Mus musculus Polyribonucleotide nucleotidyltransferase 1, mitochondrial (Pnpt1) (entries 1 to 167 of 335)

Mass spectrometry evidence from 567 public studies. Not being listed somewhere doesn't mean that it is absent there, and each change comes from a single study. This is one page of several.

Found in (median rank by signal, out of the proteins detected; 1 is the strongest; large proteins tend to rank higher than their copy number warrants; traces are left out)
- colon epithelium (Mus musculus with Citrobacter rodentium)	#350 of 6300 (1 study)
- N9 microglia	#430 of 6300 (1 study)
- NSC-34 cells	#440 of 6300 (1 study)
- ML-1 cells	#530 of 7000 (1 study)
- B16-F10 cells	#540 of 7400 (1 study)
- colon epithelial cells	#640 of 4700 (5 studies, 460 to 2600)
- KPK cells	#570 of 3700 (1 study)
- KP-1 cells	#580 of 3600 (1 study)
- LLC cells	#730 of 5500 (1 study)
- lymph node T cells	#820 of 7000 (1 study)
- MH22a cells	#870 of 6300 (1 study)
- heart left ventricle	#750 of 4200 (5 studies, 430 to 1400)
- Neuro-2a cells	#1000 of 6900 (3 studies, 970 to 1200)
- LM3 cells	#950 of 5800 (1 study)
- induced regulatory T cells	#780 of 3800 (1 study)
- hepatocytes	#900 of 4900 (4 studies, 580 to 2000)
- hepatoma cells	#1200 of 8600 (1 study)
- gastruloids	#940 of 5000 (1 study)
- proximal colon	#1100 of 5900 (1 study)
- bone marrow inflammatory monocytes	#1200 of 6700 (1 study)
- cortical astrocytes	#1200 of 6500 (1 study)
- Th17 cells	#980 of 4600 (2 studies, 460 to 1500)
- B16 cells	#1100 of 5600 (1 study)
- sciatic nerve	#1200 of 7000 (3 studies, 1200 to 4300)
- cardiomyocytes	#630 of 1800 (3 studies, 470 to 910)
- lung fibroblasts	#1200 of 7100 (1 study)
- Y1 cells	#870 of 3400 (1 study)
- distal colon	#1200 of 6000 (1 study)
- kidney tubules	#1200 of 6100 (2 studies)
- RAW264.7 cells (Mus musculus with Streptococcus suis)	#810 of 2800 (1 study)
- Ba/F3 cells	#1100 of 4900 (3 studies, 1000 to 1200)
- ileum	#1200 of 6100 (1 study)
- Hepa 1-6 cells	#1400 of 7800 (1 study)
- Th2 cells	#1300 of 7200 (2 studies)
- embryo head	#1300 of 7400 (1 study)
- mIMCD-3 cells	#1100 of 5100 (2 studies, 1000 to 1200)
- heart infarct border zone	#880 of 2900 (1 study)
- late 2-cell embryo	#1200 of 5200 (2 studies)
- gastric epithelial cells	#1100 of 4400 (1 study)
- spinal cord neural stem cells	#1200 of 5400 (1 study)
- late 1-cell embryo	#1200 of 5200 (2 studies, 1200 to 1300)
- left ventricle	#1200 of 4800 (5 studies, 520 to 1400)
- preosteoclasts	#1300 of 5600 (1 study)
- pluripotent stem cells	#1400 of 7000 (1 study)
- T cells	#1300 of 6100 (3 studies, 690 to 2500)
- diaphragm	#1400 of 6100 (1 study)
- fibroblasts	#1400 of 6400 (2 studies, 1300 to 1500)
- J774A.1 cells	#1400 of 5900 (1 study)
- intestinal crypts	#1100 of 4100 (1 study)
- heart	#1200 of 4100 (27 studies, middle half 930 to 1500)
- right ventricle	#1300 of 4900 (3 studies, 940 to 1500)
- MII oocytes	#1300 of 5200 (2 studies, 1300 to 1400)
- B cells	#1400 of 6000 (3 studies, 1100 to 2200)
- BV-2 cells	#1500 of 6100 (4 studies, 1300 to 1800)
- IMG microglial cells	#1600 of 7700 (2 studies, 1200 to 2100)
- skeletal muscle fibers	#800 of 1800 (1 study)
- small intestine epithelium	#1200 of 4200 (2 studies, 1200 to 1300)
- blood progenitor cells	#1700 of 8300 (1 study)
- left atrium	#1400 of 5300 (2 studies, 1200 to 1600)
- RAW264.7 cells	#1400 of 5300 (3 studies, 910 to 1700)
- MEF cells	#1400 of 5100 (1 study)
- reprogrammed hepatocytes	#1200 of 3800 (1 study)
- forebrain	#1700 of 7600 (1 study)
- E0771 cells	#1500 of 6000 (1 study)
- thalamus	#1800 of 8800 (1 study)
- bEnd.3 cells	#1400 of 5300 (2 studies)
- activated B cells	#1800 of 7800 (2 studies, 1600 to 1900)
- CGR8 cells	#1500 of 6000 (1 study)
- muscle satellite cells	#1000 of 2700 (1 study)
- spermatocytes	#1700 of 7000 (1 study)
- subcutaneous adipose tissue	#1900 of 8700 (1 study)
- primary myoblasts	#1400 of 5000 (2 studies, 980 to 1900)
- brown adipose tissue	#1400 of 4500 (10 studies, middle half 940 to 1600)
- iKras PDAC cells	#1500 of 5100 (1 study)
- spermatogonia	#1600 of 5900 (2 studies, 1300 to 1900)
- C2C12 myotubes	#1500 of 5400 (2 studies, 780 to 2300)
- kidney medullary cells	#1400 of 4200 (1 study)
- MIN6 cells	#1600 of 5600 (2 studies, 1300 to 1800)
- right atrium	#1600 of 5500 (2 studies, 1400 to 1800)
- activated splenocytes	#1500 of 5000 (1 study)
- visceral adipose tissue	#2000 of 8700 (1 study)
- naive CD4+ T cells	#1400 of 4500 (1 study)
- spinal cord stem cell cultures	#1500 of 4900 (1 study)
- immortalized macrophages	#1300 of 3400 (2 studies, 720 to 1800)
- CD8+ T cells	#1700 of 6500 (14 studies, middle half 1200 to 2300)
- astrocytes	#1800 of 6800 (2 studies, 1700 to 2000)
- embryonic stem cells	#1600 of 4900 (26 studies, middle half 1100 to 1800)
- small intestine	#1700 of 6000 (2 studies, 1200 to 2200)
- spleen B cells	#1700 of 5900 (2 studies)
- γδT17 cells	#1800 of 6100 (1 study)
- neuroblastoma tumor	#2000 of 8200 (2 studies, 1600 to 2500)
- cortical cultures (Mus musculus with Human alphaherpesvirus 1)	#1500 of 4100 (1 study)
- dorsal root ganglion	#2000 of 7900 (3 studies, 1200 to 2200)
- hematopoietic progenitor cells	#1900 of 6600 (1 study)
- intestinal epithelial cells	#2000 of 7300 (1 study)
- macrophages	#1700 of 5500 (2 studies, 1400 to 2000)
- splenic red pulp macrophages	#1900 of 6400 (1 study)
- kidney	#1700 of 5200 (23 studies, middle half 1200 to 2000)
- liver	#1700 of 5100 (75 studies, middle half 1100 to 2000)
- BMA3.1A7 cells	#1700 of 5500 (1 study)
- preCFU-E bone marrow progenitors	#1600 of 4400 (1 study)
- head	#1800 of 5800 (1 study)
- NCU10K cells	#1400 of 3600 (1 study)
- Pfa1 cells	#1600 of 4100 (1 study)
- activated CD4+ T cells	#1700 of 4600 (2 studies, 1500 to 1800)
- bone marrow-derived dendritic cells (Mus musculus with Murine coronavirus)	#1200 of 2600 (1 study)
- large intestine	#2100 of 7300 (1 study)
- embryo	#1800 of 5400 (2 studies, 1700 to 1900)
- pericytes	#1800 of 5000 (1 study)
- somites	#2200 of 7500 (1 study)
- bone marrow-derived macrophages	#1900 of 6100 (9 studies, middle half 1700 to 2200)
- muscle stem cells	#1900 of 5900 (2 studies, 1800 to 2000)
- immortalized bone marrow-derived macrophages	#1700 of 4400 (5 studies, 1300 to 1900)
- CD4+ T cells	#2100 of 7100 (7 studies, 780 to 3300)
- lung tumor	#1900 of 5500 (1 study)
- NIH-3T3 cells	#1800 of 4900 (7 studies, 930 to 2200)
- bone marrow pro/pre-B cells	#1700 of 4200 (1 study)
- C2C12 cells	#2000 of 6100 (2 studies, 1700 to 2300)
- stomach	#2300 of 7700 (3 studies, 2200 to 3400)
- bone marrow-derived dendritic cells	#1300 of 2600 (1 study)
- cancer-associated fibroblasts	#1900 of 5500 (1 study)
- embryonic fibroblasts	#2000 of 5900 (22 studies, middle half 1700 to 2300)
- thoracic aorta	#2300 of 7900 (1 study)
- colon	#1800 of 4800 (7 studies, 1500 to 2400)
- nucleus accumbens	#1900 of 5400 (1 study)
- ovary	#2200 of 6900 (2 studies, 2100 to 2300)
- pancreatic cancer organoids	#1900 of 5100 (1 study)
- spleen	#2200 of 6600 (11 studies, middle half 2000 to 2700)
- anterior presomitic mesoderm	#2300 of 7500 (1 study)
- intestinal organoids	#1800 of 4600 (3 studies, 930 to 2800)
- adipose tissue	#2200 of 6500 (1 study)
- intestine	#2100 of 6000 (4 studies, 800 to 4600)
- marginal zone B cells	#2000 of 4900 (1 study)
- jejunum	#2100 of 5400 (3 studies, 1300 to 2200)
- splenic marginal zone B cells	#2000 of 4900 (1 study)
- retinal progenitor cells	#1900 of 4700 (1 study)
- Hoxb8-derived macrophages	#2000 of 5100 (2 studies, 1700 to 2300)
- cytotoxic T cells	#2300 of 6600 (5 studies, 1900 to 2500)
- kidney glomerulus	#2700 of 8800 (1 study)
- muscle-tendon junction	#1700 of 3400 (1 study)
- Pfa1 embryonic fibroblasts	#1200 of 1900 (1 study)
- pancreatic islets	#2400 of 7200 (4 studies, 2300 to 2600)
- alveolar macrophages	#1800 of 4000 (1 study)
- MutuDC cells	#2300 of 6400 (1 study)
- glomerulus	#2100 of 5100 (4 studies, 1400 to 4300)
- lung adenocarcinoma cells	#2200 of 5500 (1 study)
- CLU177 cells	#1900 of 4100 (1 study)
- naive CD8+ T cells	#2000 of 4700 (2 studies, 1400 to 2700)
- AML cells	#2200 of 5600 (1 study)
- cortical cultures	#1900 of 4200 (1 study)
- quadriceps muscle	#1900 of 4200 (2 studies, 1700 to 2200)
- soleus muscle	#2100 of 4900 (4 studies, 1400 to 2600)
- muscle	#1800 of 3500 (2 studies)
- cultured microglia	#2500 of 7000 (1 study)
- reticulocytes	#1500 of 2500 (1 study)
- skeletal muscle	#1800 of 3700 (9 studies, middle half 1700 to 2500)
- posterior presomitic mesoderm	#2600 of 7400 (1 study)
- osteoclasts	#1800 of 3400 (1 study)
- gonadal adipose tissue	#2400 of 6400 (1 study)
- preMegE bone marrow progenitors	#2000 of 4200 (1 study)
- lung tumor-derived cells	#1400 of 2000 (1 study)
- peritoneal macrophages	#2600 of 6800 (1 study)
- subcutaneous white adipose tissue	#2400 of 6100 (3 studies, 2400 to 3400)
- blastocyst	#2100 of 4400 (3 studies, 1100 to 2600)
- testis	#2700 of 7200 (5 studies, 1300 to 3300)
- tenocytes	#2500 of 6200 (1 study)
- sperm	#2000 of 3800 (2 studies, 1900 to 2100)